Rab3-GAP – Rab3 GTPase-activating protein non-catalytic subunit in Drosophila melanogaster

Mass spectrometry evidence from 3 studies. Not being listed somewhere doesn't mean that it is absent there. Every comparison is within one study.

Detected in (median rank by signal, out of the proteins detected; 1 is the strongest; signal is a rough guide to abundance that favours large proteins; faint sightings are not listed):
- S2R+ cells	#1400 of 4200 (1 study)
- prepupa	#1800 of 6900 (1 study)
- larva	#1700 of 5000 (1 study)

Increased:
- POLγ exonuclease-deficient mtDNA mutator vs tamas wild-type control, in fat body of third instar Drosophila melanogaster larvae: 1.5-fold (n=4)

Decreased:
- Fl(2)d knockdown vs lacZ control knockdown, in Drosophila S2R+ cells: 1.5-fold (n=4)